Cdh19, Cadherin 19 in Rattus norvegicus

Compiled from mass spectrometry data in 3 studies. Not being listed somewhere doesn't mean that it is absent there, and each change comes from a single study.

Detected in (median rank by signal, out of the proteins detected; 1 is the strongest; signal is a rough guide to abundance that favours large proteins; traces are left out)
- spinal cord	#4000 of 7100 (1 study)
- neurointermediate lobe of pituitary	#4700 of 7000 (1 study)

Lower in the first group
- NHE6 knockout vs wild type — hippocampus of 8.5-month-old male rats — 1.5× (n=7)